Host proteins co-purifying with GFP-tagged ASFV CP204L versus GFP alone in uninfected wild boar lung WSL cells (rows 1–158 of 316)

CP204L (p30) is one of the most abundant early proteins of African swine fever virus, a large DNA virus that causes a lethal disease of pigs. Wild boar lung WSL cells stably expressing CP204L fused to GFP, or GFP alone, were mock-infected, and the GFP-tagged proteins were captured with anti-GFP nanobody beads. Proteins enriched with CP204L-GFP over GFP alone are candidate host binding partners of the viral protein.

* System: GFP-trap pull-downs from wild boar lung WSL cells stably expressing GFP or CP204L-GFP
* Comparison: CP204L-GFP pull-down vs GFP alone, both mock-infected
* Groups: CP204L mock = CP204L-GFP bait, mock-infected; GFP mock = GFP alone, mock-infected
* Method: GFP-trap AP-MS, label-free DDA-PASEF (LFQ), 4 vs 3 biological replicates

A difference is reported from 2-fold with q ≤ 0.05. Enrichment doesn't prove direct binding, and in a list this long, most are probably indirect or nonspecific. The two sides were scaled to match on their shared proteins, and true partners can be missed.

Of 1276 proteins tested, 316 were enriched.

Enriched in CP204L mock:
id,protein,fold_change
ENSSSCP00000073271,ENSSSCG00000007845 ubiquinol-cytochrome c reductase core protein 2 - VGNC Symbol VGNC:94729,45×
ENSSSCP00000025247,ENSSSCG00000012325 structural maintenance of chromosomes 1A - VGNC Symbol VGNC:93236,27×
ENSSSCP00000017885,ENSSSCG00000016877 nicotinamide nucleotide transhydrogenase - HGNC:7863,26×
ENSSSCP00000027504,ENSSSCG00000022005 sideroflexin 3 - VGNC Symbol VGNC:92785,23×
ENSSSCP00000026414,ENSSSCG00000024655 prohibitin 2 - VGNC Symbol VGNC:91369,19×
ENSSSCP00000055142,ENSSSCG00000004666 sulfide quinone oxidoreductase - VGNC Symbol VGNC:101496,16×
ENSSSCP00000054054,ENSSSCG00000016406 extended synaptotagmin 2 - VGNC Symbol VGNC:87797,16×
ENSSSCP00000052886,ENSSSCG00000005403 structural maintenance of chromosomes 2 - VGNC Symbol VGNC:93238,15×
ENSSSCP00000003724,ENSSSCG00000003433 procollagen-lysine 2-oxoglutarate 5-dioxygenase 1 - VGNC Symbol VGNC:91566,15×
ENSSSCP00000017323,ENSSSCG00000016349 NADH:ubiquinone oxidoreductase subunit A10 - VGNC Symbol VGNC:96435,14×
ENSSSCP00000060242,ENSSSCG00000012459 apolipoprotein O like - HGNC:24009,13×
ENSSSCP00000068280,ENSSSCG00000015336 solute carrier family 25 member 13 - VGNC Symbol VGNC:92992,13×
ENSSSCP00000018537,ENSSSCG00000017489 proteasome 26S subunit non-ATPase 3 - VGNC Symbol VGNC:91922,13×
ENSSSCP00000065643,ENSSSCG00000024564 inner membrane mitochondrial protein - VGNC Symbol VGNC:89124,13×
ENSSSCP00000070597,ENSSSCG00000012172 acyl-CoA thioesterase 9 - VGNC Symbol VGNC:85019,12×
ENSSSCP00000070801,ENSSSCG00000013017 EH domain containing 1 - VGNC Symbol VGNC:87595,12×
ENSSSCP00000044214,ENSSSCG00000010214 cyclin dependent kinase 1 - NCBI gene (formerly Entrezgene) 100155762,11×
SFXN1,Sideroflexin-1,11×
ENSSSCP00000066087,ENSSSCG00000017168 septin 9 - VGNC Symbol VGNC:92726,11×
ENSSSCP00000011378,ENSSSCG00000010679 eukaryotic translation initiation factor 3 subunit A - VGNC Symbol VGNC:87615,11×
CRYAB,Alpha-crystallin B chain,11×
ENSSSCP00000014484,ENSSSCG00000013630 dynamin 2 - VGNC Symbol VGNC:87381,11×
ENSSSCP00000054948,ENSSSCG00000005614 niban apoptosis regulator 2 - VGNC Symbol VGNC:90741,11×
ENSSSCP00000071961,ENSSSCG00000014280 of 2 Hsap:RAD50 double strand break repair protein - HGNC:9816,10×
ENSSSCP00000007635,ENSSSCG00000007173 isocitrate dehydrogenase (NAD(+)) 3 non-catalytic subunit beta - NCBI gene (formerly Entrezgene) 733641,9.6×
ENSSSCP00000061132,ENSSSCG00000016887 integrin subunit alpha 2 - VGNC Symbol VGNC:89234,9.4×
ENSSSCP00000062278,ENSSSCG00000016061 myosin IB - VGNC Symbol VGNC:96429,9.3×
ENSSSCP00000033838,ENSSSCG00000011731 structural maintenance of chromosomes 4 - VGNC Symbol VGNC:93240,9.2×
ENSSSCP00000053326,ENSSSCG00000040738 dynein cytoplasmic 1 heavy chain 1 - HGNC:2961,9.2×
ENSSSCP00000044524,ENSSSCG00000005030 nidogen 2 - VGNC Symbol VGNC:90743,9.1×
ENSSSCP00000051172,ENSSSCG00000040634 endoplasmic reticulum protein 44 - VGNC Symbol VGNC:87783,9×
ENSSSCP00000070653,ENSSSCG00000000379 extended synaptotagmin 1 - VGNC Symbol VGNC:87796,8.9×
ENSSSCP00000045121,ENSSSCG00000026612 translocase of inner mitochondrial membrane 50 - VGNC Symbol VGNC:93991,8.8×
STAT1,Signal transducer and activator of transcription 1,8.7×
ENSSSCP00000017284,ENSSSCG00000036274 UDP glucuronosyltransferase 1 family polypeptide A6 - NCBI gene (formerly Entrezgene) 100152603,8.4×
ENSSSCP00000066842,ENSSSCG00000009898 GCN1 activator of EIF2AK4 - VGNC Symbol VGNC:88390,8.2×
ENSSSCP00000022897,ENSSSCG00000028197 phosphofructokinase liver type - VGNC Symbol VGNC:91337,8×
ENSSSCP00000023826,ENSSSCG00000008452 leucine rich pentatricopeptide repeat containing - VGNC Symbol VGNC:89824,8×
ENSSSCP00000013421,ENSSSCG00000012623 solute carrier family 25 member 5 - VGNC Symbol VGNC:93022,7.8×
ENSSSCP00000011182,ENSSSCG00000010495 aldehyde dehydrogenase 18 family member A1 - VGNC Symbol VGNC:85237,7.7×
HADHA,"Trifunctional enzyme subunit alpha, mitochondrial",7.5×
ENSSSCP00000024920,ENSSSCG00000028227 ribophorin II - VGNC Symbol VGNC:95471,7.5×
ENSSSCP00000053665,ENSSSCG00000017694 acetyl-CoA carboxylase alpha - VGNC Symbol VGNC:84997,7.4×
ENSSSCP00000016267,ENSSSCG00000015340 asparagine synthetase (glutamine-hydrolyzing) - NCBI gene (formerly Entrezgene) 100312961,7.2×
ENSSSCP00000064499,ENSSSCG00000010866 saccharopine dehydrogenase (putative) - NCBI gene (formerly Entrezgene) 100512485,6.8×
ENSSSCP00000058218,ENSSSCG00000038950 valyl-tRNA synthetase 1 - VGNC Symbol VGNC:94800,6×
ENSSSCP00000068686,ENSSSCG00000021821 myosin IC - VGNC Symbol VGNC:90526,5.9×
ATP5F1A,"ATP synthase F(1) complex subunit alpha, mitochondrial",5.9×
ENSSSCP00000022034,ENSSSCG00000020666 EH domain containing 4 - VGNC Symbol VGNC:87598,5.8×
ENSSSCP00000040247,ENSSSCG00000039480 ER lipid raft associated 2 - VGNC Symbol VGNC:95586,5.8×
ENSSSCP00000048224,ENSSSCG00000034927 of 2 Hsap:eukaryotic translation initiation factor 3 subunit C - HGNC:3279,5.7×
ENSSSCP00000012379,ENSSSCG00000011616 COPI coat complex subunit gamma 1 - VGNC Symbol VGNC:86897,5.7×
ENSSSCP00000033469,ENSSSCG00000004651 galactokinase 2 - HGNC:4119,5.7×
ENSSSCP00000056763,ENSSSCG00000001518 inositol 1 4 5-trisphosphate receptor type 3 - VGNC Symbol VGNC:89254,5.5×
ENSSSCP00000002634,ENSSSCG00000002433 proteasome 26S subunit ATPase 1 - VGNC Symbol VGNC:91912,5.4×
ENSSSCP00000051264,ENSSSCG00000039235 proteasome 26S subunit ATPase 4 - VGNC Symbol VGNC:91915,5.3×
ENSSSCP00000022764,ENSSSCG00000024168 aminoacyl tRNA synthetase complex interacting multifunctional protein 1 - VGNC Symbol VGNC:85202,5.3×
ENSSSCP00000018153,ENSSSCG00000017136 tubulin folding cofactor D - VGNC Symbol VGNC:93785,5.3×
ENSSSCP00000018786,ENSSSCG00000017731 proteasome 26S subunit non-ATPase 11 - VGNC Symbol VGNC:91919,5.3×
ENSSSCP00000000432,ENSSSCG00000000405 of 1 Hsap:ATP synthase F1 subunit beta - HGNC:830,5.3×
ENSSSCP00000033611,ENSSSCG00000011662 COPI coat complex subunit beta 2 - VGNC Symbol VGNC:86896,5.2×
ENSSSCP00000026903,ENSSSCG00000022790 sorting nexin 2 - VGNC Symbol VGNC:93312,5.2×
ENSSSCP00000026071,ENSSSCG00000025534 chromosome segregation 1 like - VGNC Symbol VGNC:96039,5×
ENSSSCP00000063611,ENSSSCG00000015784 acyl-CoA synthetase long chain family member 1 - VGNC Symbol VGNC:96294,5×
ENSSSCP00000056536,ENSSSCG00000032083 mitochondrial ribosomal protein L37 - VGNC Symbol VGNC:90362,4.9×
ENSSSCP00000013654,ENSSSCG00000012844 solute carrier family 25 member 22 - VGNC Symbol VGNC:92999,4.9×
ENSSSCP00000014907,ENSSSCG00000014020 calnexin - VGNC Symbol VGNC:86167,4.9×
ENSSSCP00000069235,ENSSSCG00000008247 succinate-CoA ligase GDP/ADP-forming subunit alpha - VGNC Symbol VGNC:93603,4.8×
ENSSSCP00000043108,ENSSSCG00000051359 nipsnap homolog 1 - HGNC:7827,4.8×
ENSSSCP00000063772,ENSSSCG00000012880 carnitine palmitoyltransferase 1A - VGNC Symbol VGNC:86964,4.8×
ENSSSCP00000062444,ENSSSCG00000027907 basigin - VGNC Symbol VGNC:99594,4.7×
ENSSSCP00000000949,ENSSSCG00000000886 solute carrier family 25 member 3 - VGNC Symbol VGNC:93007,4.7×
ENSSSCP00000065356,ENSSSCG00000014791 ribonucleotide reductase catalytic subunit M1 - VGNC Symbol VGNC:92461,4.7×
ENSSSCP00000048820,ENSSSCG00000036014 ribosomal protein lateral stalk subunit P0 - NCBI gene (formerly Entrezgene) 100049695,4.6×
VDAC1,Non-selective voltage-gated ion channel VDAC1,4.6×
ENSSSCP00000034800,ENSSSCG00000028228 exportin 1 - VGNC Symbol VGNC:95003,4.5×
ENSSSCP00000064591,ENSSSCG00000016988 endoplasmic reticulum-golgi intermediate compartment 1 - VGNC Symbol VGNC:87770,4.5×
ENSSSCP00000067929,ENSSSCG00000001862 electron transfer flavoprotein subunit alpha - VGNC Symbol VGNC:87801,4.5×
ENSSSCP00000025588,ENSSSCG00000024752 aldehyde dehydrogenase 4 family member A1 - VGNC Symbol VGNC:85240,4.3×

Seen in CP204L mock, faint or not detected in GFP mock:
gene_or_accession,protein,replicates_detected
ENSSSCP00000005101,ENSSSCG00000004731 VPS39 subunit of HOPS complex - VGNC Symbol VGNC:94854,4/4
ENSSSCP00000039542,ENSSSCG00000040859 LLGL scribble cell polarity complex component 1 - VGNC Symbol VGNC:89746,4/4
ENSSSCP00000045513,ENSSSCG00000032472 solute carrier family 25 member 11 - VGNC Symbol VGNC:92991,4/4
ENSSSCP00000067770,ENSSSCG00000001706 alanyl-tRNA synthetase 2 mitochondrial - VGNC Symbol VGNC:84941,4/4
ENSSSCP00000013907,ENSSSCG00000024015 fatty acid desaturase 1 - VGNC Symbol VGNC:87875,4/4
ENSSSCP00000055731,ENSSSCG00000035238 ELOVL fatty acid elongase 1 - VGNC Symbol VGNC:87657,4/4
ENSSSCP00000005311,ENSSSCG00000004935 3-hydroxyacyl-CoA dehydratase 3 - VGNC Symbol VGNC:88767,4/4
ENSSSCP00000003349,ENSSSCG00000003093 symplekin - VGNC Symbol VGNC:93658,4/4
ENSSSCP00000060653,ENSSSCG00000029279 G protein subunit alpha 11 - VGNC Symbol VGNC:88517,4/4
ENSSSCP00000020415,ENSSSCG00000022758 peroxisomal trans-2-enoyl-CoA reductase - VGNC Symbol VGNC:95880,4/4
ENSSSCP00000005603,ENSSSCG00000005212 plasminogen receptor with a C-terminal lysine - VGNC Symbol VGNC:91556,4/4
ENSSSCP00000057643,ENSSSCG00000003413 mechanistic target of rapamycin kinase - VGNC Symbol VGNC:90466,4/4
ENSSSCP00000005123,ENSSSCG00000004751 calcineurin like EF-hand protein 1 - VGNC Symbol VGNC:86657,4/4
ENSSSCP00000000387,ENSSSCG00000000370 diacylglycerol kinase alpha - VGNC Symbol VGNC:87269,4/4
ENSSSCP00000005381,ENSSSCG00000038507 ribosomal protein S29 - NCBI gene (formerly Entrezgene) 414391,4/4
ENSSSCP00000011737,ENSSSCG00000011003 NADH:ubiquinone oxidoreductase subunit B6 - NCBI gene (formerly Entrezgene) 733605,4/4
ENSSSCP00000052228,ENSSSCG00000012758 NAD(P) dependent steroid dehydrogenase-like - NCBI gene (formerly Entrezgene) 100157894,4/4
ENSSSCP00000012037,ENSSSCG00000011290 HIG1 hypoxia inducible domain family member 1A - HGNC:29527,4/4
ENSSSCP00000006947,ENSSSCG00000006520 secretory carrier membrane protein 3 - VGNC Symbol VGNC:92607,4/4
ENSSSCP00000018942,ENSSSCG00000017882 MYB binding protein 1a - VGNC Symbol VGNC:90497,4/4
ENSSSCP00000055209,ENSSSCG00000039265 cytochrome c oxidase subunit 6A1 - VGNC Symbol VGNC:86925,4/4
ENSSSCP00000058556,ENSSSCG00000031913 NADH:ubiquinone oxidoreductase subunit B4 - VGNC Symbol VGNC:90647,4/4
ENSSSCP00000017529,ENSSSCG00000016543 exocyst complex component 4 - VGNC Symbol VGNC:87830,4/4
ENSSSCP00000057159,ENSSSCG00000005846 negative elongation factor complex member B - VGNC Symbol VGNC:90681,4/4
ENSSSCP00000002945,ENSSSCG00000002729 VAC14 component of PIKFYVE complex - VGNC Symbol VGNC:98405,4/4
ENSSSCP00000011236,ENSSSCG00000010546 cytochrome P450 family 2 subfamily C member 33 - NCBI gene (formerly Entrezgene) 403107,4/4
ENSSSCP00000015200,ENSSSCG00000014289 ubiquinol-cytochrome c reductase complex III subunit VII - VGNC Symbol VGNC:94730,4/4
ENSSSCP00000025749,ENSSSCG00000015930 dehydrogenase/reductase 9 - VGNC Symbol VGNC:95822,4/4
ENSSSCP00000073369,ENSSSCG00000013405 eukaryotic translation initiation factor 4 gamma 2 - VGNC Symbol VGNC:99645,4/4
ENSSSCP00000046478,ENSSSCG00000005459 Ecm29 proteasome adaptor and scaffold - VGNC Symbol VGNC:87535,4/4
ENSSSCP00000068924,ENSSSCG00000016553 COPI coat complex subunit gamma 2 - VGNC Symbol VGNC:86898,4/4
ENSSSCP00000063354,ENSSSCG00000029945 glycine C-acetyltransferase - VGNC Symbol VGNC:88378,4/4
ENSSSCP00000040462,ENSSSCG00000025187 transmembrane protein 126A - NCBI gene (formerly Entrezgene) 100627094,4/4
ENSSSCP00000013592,ENSSSCG00000012783 isocitrate dehydrogenase (NAD(+)) 3 non-catalytic subunit gamma - HGNC:5386,4/4
ENSSSCP00000018133,ENSSSCG00000017116 lysophosphatidylcholine acyltransferase 1 - VGNC Symbol VGNC:89788,4/4
ENSSSCP00000035235,ENSSSCG00000013232 of 1 Hsap:mitochondrial carrier 2 - HGNC:17587,4/4
ENSSSCP00000019211,ENSSSCG00000031088 descr. not available,4/4
ENSSSCP00000069216,ENSSSCG00000039494 NADH:ubiquinone oxidoreductase subunit C2 - NCBI gene (formerly Entrezgene) 100513030,4/4
ENSSSCP00000050934,ENSSSCG00000017804 ABR activator of RhoGEF and GTPase - VGNC Symbol VGNC:84989,4/4
ENSSSCP00000052173,ENSSSCG00000012842 ribosomal protein lateral stalk subunit P2 - NCBI gene (formerly Entrezgene) 100513643,4/4
ENSSSCP00000061693,ENSSSCG00000012435 magnesium transporter 1 - VGNC Symbol VGNC:89957,4/4
ENSSSCP00000045377,ENSSSCG00000002404 serine palmitoyltransferase long chain base subunit 2 - VGNC Symbol VGNC:93440,4/4
ENSSSCP00000003344,ENSSSCG00000003089 translocase of outer mitochondrial membrane 40 - VGNC Symbol VGNC:94305,4/4
ENSSSCP00000020443,ENSSSCG00000015949 solute carrier family 25 member 12 - VGNC Symbol VGNC:95502,4/4
ENSSSCP00000053509,ENSSSCG00000001918 neuroplastin - VGNC Symbol VGNC:90861,4/4
ENSSSCP00000042066,ENSSSCG00000004927 caseinolytic mitochondrial matrix peptidase chaperone subunit X - VGNC Symbol VGNC:86780,4/4
ENSSSCP00000009846,ENSSSCG00000009233 glycerol-3-phosphate acyltransferase 3 - VGNC Symbol VGNC:88572,4/4
ENSSSCP00000045487,ENSSSCG00000010289 mitochondrial calcium uptake 1 - VGNC Symbol VGNC:90211,4/4
ENSSSCP00000022001,ENSSSCG00000023371 EH domain containing 2 - VGNC Symbol VGNC:87596,4/4
ENSSSCP00000027816,ENSSSCG00000004339 UFM1 specific ligase 1 - VGNC Symbol VGNC:94684,4/4
ENSSSCP00000049933,ENSSSCG00000015213 EI24 autophagy associated transmembrane protein - VGNC Symbol VGNC:87602,4/4
ENSSSCP00000008794,ENSSSCG00000008237 retinol saturase - VGNC Symbol VGNC:92225,4/4
ENSSSCP00000037248,ENSSSCG00000039656 ras homolog family member G - VGNC Symbol VGNC:92289,4/4
ENSSSCP00000004218,ENSSSCG00000003903 of 2 Hsap:ubiquinol-cytochrome c reductase hinge protein - HGNC:12590,4/4
ENSSSCP00000022054,ENSSSCG00000030328 NADH:ubiquinone oxidoreductase subunit B10 - VGNC Symbol VGNC:90644,4/4
ENSSSCP00000042215,ENSSSCG00000032908 proteasome 26S subunit non-ATPase 7 - VGNC Symbol VGNC:91925,4/4
ENSSSCP00000020060,ENSSSCG00000029119 pre-mRNA processing factor 6 - VGNC Symbol VGNC:95677,4/4
ENSSSCP00000066180,ENSSSCG00000010543 ATP binding cassette subfamily C member 2 - VGNC Symbol VGNC:84956,4/4
ENSSSCP00000057274,ENSSSCG00000006771 solute carrier family 16 member 1 - NCBI gene (formerly Entrezgene) 100127159,4/4
ENSSSCP00000050368,ENSSSCG00000035987 EH domain containing 3 - VGNC Symbol VGNC:87597,4/4
ENSSSCP00000042204,ENSSSCG00000000719 NADH:ubiquinone oxidoreductase subunit A9 - VGNC Symbol VGNC:98149,4/4
ENSSSCP00000069219,ENSSSCG00000010290 mitochondrial calcium uniporter - VGNC Symbol VGNC:90085,4/4
ENSSSCP00000014818,ENSSSCG00000013938 GATA zinc finger domain containing 2A - VGNC Symbol VGNC:88368,4/4
ENSSSCP00000038304,ENSSSCG00000006641 prune exopolyphosphatase 1 - VGNC Symbol VGNC:91890,4/4
ENSSSCP00000030284,ENSSSCG00000011795 insulin like growth factor 2 mRNA binding protein 2 - VGNC Symbol VGNC:89055,4/4
ENSSSCP00000058470,ENSSSCG00000012955 kinesin light chain 2 - VGNC Symbol VGNC:89486,4/4
ENSSSCP00000062363,ENSSSCG00000003393 transmembrane protein 201 - VGNC Symbol VGNC:94131,4/4
ENSSSCP00000031334,ENSSSCG00000009844 heat shock protein family B (small) member 8 - VGNC Symbol VGNC:96685,4/4
ENSSSCP00000061170,ENSSSCG00000008143 UDP-glucuronate decarboxylase 1 - VGNC Symbol VGNC:94791,4/4
ENSSSCP00000006686,ENSSSCG00000006273 minichromosome maintenance complex component 4 - VGNC Symbol VGNC:90075,4/4
ENSSSCP00000036346,ENSSSCG00000013729 glutaryl-CoA dehydrogenase - VGNC Symbol VGNC:88381,4/4
ENSSSCP00000024932,ENSSSCG00000022874 DnaJ heat shock protein family (Hsp40) member A3 - VGNC Symbol VGNC:102562,4/4
ENSSSCP00000045107,ENSSSCG00000023080 tripeptidyl peptidase 1 - VGNC Symbol VGNC:94342,4/4
ENSSSCP00000059228,ENSSSCG00000028504 replication factor C subunit 2 - VGNC Symbol VGNC:92232,4/4
ENSSSCP00000002616,ENSSSCG00000002414 SEL1L adaptor subunit of ERAD E3 ubiquitin ligase - VGNC Symbol VGNC:92687,4/4
ENSSSCP00000060067,ENSSSCG00000010292 prolyl 4-hydroxylase subunit alpha 1 - VGNC Symbol VGNC:91132,4/4
ENSSSCP00000032744,ENSSSCG00000012943 mitochondrial ribosomal protein L11 - VGNC Symbol VGNC:90350,4/4
ENSSSCP00000021622,ENSSSCG00000020823 BSCL2 lipid droplet biosis associated seipin - VGNC Symbol VGNC:85891,4/4
ENSSSCP00000044852,ENSSSCG00000008363 aftiphilin - VGNC Symbol VGNC:85173,4/4

VPS39, a subunit of the HOPS tethering complex that drives late endosome and lysosome fusion, was detected only with the CP204L bait. Much of the enriched set consists of mitochondrial proteins, including the bc1 complex core protein, sideroflexins, prohibitin 2 and inner-membrane carriers, together with trafficking proteins such as EHD1 and dynamin 2. Single-step affinity capture also retains indirect and nonspecific binders, so not every enriched protein necessarily contacts CP204L directly.